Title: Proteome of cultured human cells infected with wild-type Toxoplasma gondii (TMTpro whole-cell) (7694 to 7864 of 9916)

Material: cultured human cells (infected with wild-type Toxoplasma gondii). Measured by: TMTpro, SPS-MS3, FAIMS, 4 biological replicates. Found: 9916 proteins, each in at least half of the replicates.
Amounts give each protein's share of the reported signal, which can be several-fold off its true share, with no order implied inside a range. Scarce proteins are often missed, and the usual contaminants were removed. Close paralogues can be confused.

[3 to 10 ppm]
Gene,Protein,Matched species
ACAP2,"Arf-GAP with coiled-coil, ANK repeat and PH domain-containing protein 2",Homo sapiens
AGL,Glycogen debranching enzyme,Homo sapiens
AJUBA,LIM domain-containing protein ajuba,Homo sapiens
ANKRD17,Ankyrin repeat domain-containing protein 17,Homo sapiens
ANKRD54,Ankyrin repeat domain-containing protein 54,Homo sapiens
AP3M1,AP-3 complex subunit mu-1,Homo sapiens
ASCC3,Activating signal cointegrator 1 complex subunit 3,Homo sapiens
ATXN1,Ataxin-1,Homo sapiens
BABAM1,BRISC and BRCA1-A complex member 1,Homo sapiens
BARD1,BRCA1-associated RING domain protein 1,Homo sapiens
BLOC1S4,Biogenesis of lysosome-related organelles complex 1 subunit 4,Homo sapiens
BZW2,eIF5-mimic protein 1,Homo sapiens
C1orf198,Uncharacterized protein C1orf198,Homo sapiens
C8orf82,UPF0598 protein C8orf82,Homo sapiens
CAMK1D/CAMK1,Calcium/calmodulin-dependent protein kinase type 1D,Homo sapiens
CCDC106,Coiled-coil domain-containing protein 106,Homo sapiens
CCDC85B,Coiled-coil domain-containing protein 85B,Homo sapiens
CENPO,Centromere protein O,Homo sapiens
CENPX,Centromere protein X,Homo sapiens
CEP350,Centrosome-associated protein 350,Homo sapiens
CIAO1,Probable cytosolic iron-sulfur protein assembly protein CIAO1,Homo sapiens
CNST,Consortin,Homo sapiens
CNTROB,Centrobin,Homo sapiens
COPZ1,Coatomer subunit zeta-1,Homo sapiens
CRELD2,Protein disulfide isomerase CRELD2,Homo sapiens
CXCR4,C-X-C chemokine receptor type 4,Homo sapiens
EEF2K,Eukaryotic elongation factor 2 kinase,Homo sapiens
ELAC1,Zinc phosphodiesterase ELAC protein 1,Homo sapiens
EPN2,Epsin-2,Homo sapiens
EPS15,Epidermal growth factor receptor substrate 15,Homo sapiens
EXOC5,Exocyst complex component 5,Homo sapiens
FARS2,"Phenylalanine--tRNA ligase, mitochondrial",Homo sapiens
FIZ1,Flt3-interacting zinc finger protein 1,Homo sapiens
FMNL3,Formin-like protein 3,Homo sapiens
GGA2,ADP-ribosylation factor-binding protein GGA2,Homo sapiens
GIT2,ARF GTPase-activating protein GIT2,Homo sapiens
GNPNAT1,Glucosamine 6-phosphate N-acetyltransferase,Homo sapiens
GPHN,Gephyrin,Homo sapiens
GPSM2,G-protein-signaling modulator 2,Homo sapiens
HDDC2,5'-deoxynucleotidase HDDC2,Homo sapiens
IL1RAP,Interleukin-1 receptor accessory protein,Homo sapiens
ING3,Inhibitor of growth protein 3,Homo sapiens
ITFG1,T-cell immunomodulatory protein,Homo sapiens
JRK,Jerky protein homolog,Homo sapiens
JRKL,Jerky protein homolog-like,Homo sapiens
KIF1B,Kinesin-like protein KIF1B,Homo sapiens
KTI12,Protein KTI12 homolog,Homo sapiens
LANCL2,LanC-like protein 2,Homo sapiens
LATS1,Serine/threonine-protein kinase LATS1,Homo sapiens
LCOR,Ligand-dependent corepressor,Homo sapiens
LMBRD2,G-protein coupled receptor-associated protein LMBRD2,Homo sapiens
LOX,Protein-lysine 6-oxidase,Homo sapiens
LRP5,Low-density lipoprotein receptor-related protein 5,Homo sapiens
MRPS14,Small ribosomal subunit protein uS14m,Homo sapiens
MSTO1,Protein misato homolog 1,Homo sapiens
MTERF4,"Transcription termination factor 4, mitochondrial",Homo sapiens
MTRF1L,"Peptide chain release factor 1-like, mitochondrial",Homo sapiens
MUC13,Mucin-13,Homo sapiens
MYO19,Unconventional myosin-XIX,Homo sapiens
NAA40,N-alpha-acetyltransferase 40,Homo sapiens
NBDY,Negative regulator of P-body association,Homo sapiens
NFATC3,"Nuclear factor of activated T-cells, cytoplasmic 3",Homo sapiens
NRDE2,Nuclear exosome regulator NRDE2,Homo sapiens
NSUN3,"tRNA (cytosine(34)-C(5))-methyltransferase, mitochondrial",Homo sapiens
NUDT2,Bis(5'-nucleosyl)-tetraphosphatase [asymmetrical],Homo sapiens
OTUD3,OTU domain-containing protein 3,Homo sapiens
PAIP1,Polyadenylate-binding protein-interacting protein 1,Homo sapiens
PAK1,Serine/threonine-protein kinase PAK 1,Homo sapiens
PDE3B,"cGMP-inhibited 3',5'-cyclic phosphodiesterase 3B",Homo sapiens
PHF20L1,PHD finger protein 20-like protein 1,Homo sapiens
PNPLA6,Patatin-like phospholipase domain-containing protein 6,Homo sapiens
PNPLA8,Calcium-independent phospholipase A2-gamma,Homo sapiens
PNPO,Pyridoxine-5'-phosphate oxidase,Homo sapiens
PRELID1,"PRELI domain-containing protein 1, mitochondrial",Homo sapiens
PSME4,Proteasome activator complex subunit 4,Homo sapiens
PSMF1,Proteasome inhibitor PI31 subunit,Homo sapiens
PTPA,Serine/threonine-protein phosphatase 2A activator,Homo sapiens
PTPRS,Receptor-type tyrosine-protein phosphatase S,Homo sapiens
PXN,Paxillin,Homo sapiens
RABL6,Rab-like protein 6,Homo sapiens
RASA3,Ras GTPase-activating protein 3,Homo sapiens
RC3H2,Roquin-2,Homo sapiens
RDH10,Retinol dehydrogenase 10,Homo sapiens
RHOG,Rho-related GTP-binding protein RhoG,Homo sapiens
RIN1,Ras and Rab interactor 1,Homo sapiens
RIPK1,Receptor-interacting serine/threonine-protein kinase 1,Homo sapiens
RSRC1,Serine/Arginine-related protein 53,Homo sapiens
SALL4/SALL1/SALL3,Sal-like protein 4,Homo sapiens
SAMD4B,Protein Smaug homolog 2,Homo sapiens
SEMA4C,Semaphorin-4C,Homo sapiens
SFXN4,Sideroflexin-4,Homo sapiens
SHROOM1,Protein Shroom1,Homo sapiens
SKIC2,Superkiller complex protein 2,Homo sapiens
SLC25A46,Mitochondrial outer membrane protein SLC25A46,Homo sapiens
SMARCB1,SWI/SNF-related matrix-associated actin-dependent regulator of chromatin subfamily B member 1,Homo sapiens
SS18L2,SS18-like protein 2,Homo sapiens
STX12,Syntaxin-12,Homo sapiens
SURF4,Surfeit locus protein 4,Homo sapiens
TAB1,TGF-beta-activated kinase 1 and MAP3K7-binding protein 1,Homo sapiens
TGGT1_202350,Large ribosomal subunit protein bL21m,Toxoplasma gondii
TGGT1_202630,ATP-dependent metallopeptidase HflB subfamily protein,Toxoplasma gondii
TGGT1_205562,Collagen triple helix protein,Toxoplasma gondii
TGGT1_206380,Uncharacterized protein,Toxoplasma gondii
TGGT1_207120,Sad1/UNC family protein,Toxoplasma gondii
TGGT1_209430,Putative 40S ribosomal protein S4,Toxoplasma gondii
TGGT1_211890,RAP domain-containing protein,Toxoplasma gondii
TGGT1_215080,Uncharacterized protein,Toxoplasma gondii
TGGT1_215360,Transmembrane protein,Toxoplasma gondii
TGGT1_216720,Transmembrane protein,Toxoplasma gondii
TGGT1_219120,Zinc finger (CCCH type) motif-containing protein,Toxoplasma gondii
TGGT1_219290,F-actin-capping protein subunit beta,Toxoplasma gondii
TGGT1_220132,Uncharacterized protein,Toxoplasma gondii
TGGT1_221710,TBC domain-containing protein,Toxoplasma gondii
TGGT1_221850,Putative prohibitin family protein,Toxoplasma gondii
TGGT1_222130,STEEP1 domain-containing protein,Toxoplasma gondii
TGGT1_222710,IMP-specific 5'-nucleotidase 1,Toxoplasma gondii
TGGT1_226800,"Eukaryotic glutathione synthase, atp binding domain-containing protein",Toxoplasma gondii
TGGT1_230030,"WD domain, G-beta repeat-containing protein",Toxoplasma gondii
TGGT1_235360,Uncharacterized protein,Toxoplasma gondii
TGGT1_236660,START domain-containing protein,Toxoplasma gondii
TGGT1_237020,Exonuclease,Toxoplasma gondii
TGGT1_246460,Transmembrane protein,Toxoplasma gondii
TGGT1_246530,CDP-diacylglycerol--glycerol-3-phosphate 3-phosphatidyltransferase,Toxoplasma gondii
TGGT1_249450,Uncharacterized protein,Toxoplasma gondii
TGGT1_254800,Uncharacterized protein,Toxoplasma gondii
TGGT1_255960,BRCT domain-containing protein,Toxoplasma gondii
TGGT1_263760,Uncharacterized protein,Toxoplasma gondii
TGGT1_270700,Transmembrane protein,Toxoplasma gondii
TGGT1_271420,hydroxymethylbilane synthase,Toxoplasma gondii
TGGT1_272490,Protoporphyrinogen oxidase,Toxoplasma gondii
TGGT1_276890,Uncharacterized protein,Toxoplasma gondii
TGGT1_278040,G-patch domain-containing protein,Toxoplasma gondii
TGGT1_278640,MIZ/SP-RING zinc finger domain-containing protein,Toxoplasma gondii
TGGT1_278770,Uncharacterized protein,Toxoplasma gondii
TGGT1_282040,Uncharacterized protein,Toxoplasma gondii
TGGT1_289070,E1-E2 ATPase subfamily protein,Toxoplasma gondii
TGGT1_291000,PHD-finger domain-containing protein,Toxoplasma gondii
TGGT1_295450,Sjoegren syndrome nuclear autoantigen 1 family protein,Toxoplasma gondii
TGGT1_295590,RAP domain-containing protein,Toxoplasma gondii
TGGT1_295690,"2-methoxy-6-polyprenyl-1,4-benzoquinol methylase, mitochondrial",Toxoplasma gondii
TGGT1_301400,C3H1-type domain-containing protein,Toxoplasma gondii
TGGT1_301480A,Transmembrane protein,Toxoplasma gondii
TGGT1_309920,Uncharacterized protein,Toxoplasma gondii
TGGT1_310720B,Uncharacterized protein,Toxoplasma gondii
TGGT1_311370,Putative methylmalonate-semialdehyde dehydrogenase [acylating],Toxoplasma gondii
TGGT1_312500,WDHD1/CFT4 second beta-propeller domain-containing protein,Toxoplasma gondii
TGGT1_315410,SAG-related sequence SRS53F,Toxoplasma gondii
TGGT1_315510,Uncharacterized protein,Toxoplasma gondii
TGGT1_318390,Uncharacterized protein,Toxoplasma gondii
TGGT1_319610,eIF2 kinase IF2K-D (Incomplete catalytic triad),Toxoplasma gondii
TGGT1_320120,Diadenosine tetraphosphatase family protein,Toxoplasma gondii
TGGT1_321550,Uncharacterized protein,Toxoplasma gondii
TNRC6B,Trinucleotide repeat-containing gene 6B protein,Homo sapiens
TRIM4,E3 ubiquitin-protein ligase TRIM4,Homo sapiens
TSR3,18S rRNA aminocarboxypropyltransferase,Homo sapiens
TUFT1,Tuftelin,Homo sapiens
UBE2A,Ubiquitin-conjugating enzyme E2 A,Homo sapiens
UBE2C,Ubiquitin-conjugating enzyme E2 C,Homo sapiens
UQCR10,Cytochrome b-c1 complex subunit 9,Homo sapiens
USP47,Ubiquitin carboxyl-terminal hydrolase 47,Homo sapiens
VPS13C,Intermembrane lipid transfer protein VPS13C,Homo sapiens
VPS33A,Vacuolar protein sorting-associated protein 33A,Homo sapiens
VPS37A,Vacuolar protein sorting-associated protein 37A,Homo sapiens
VPS53,Vacuolar protein sorting-associated protein 53 homolog,Homo sapiens
WBP4,WW domain-binding protein 4,Homo sapiens
WDR44,WD repeat-containing protein 44,Homo sapiens
ZBTB24,Zinc finger and BTB domain-containing protein 24,Homo sapiens
ZBTB5,Zinc finger and BTB domain-containing protein 5,Homo sapiens
ZBTB7B,Zinc finger and BTB domain-containing protein 7B,Homo sapiens
ZNF446,Zinc finger protein 446,Homo sapiens
ZNF552,Zinc finger protein 552,Homo sapiens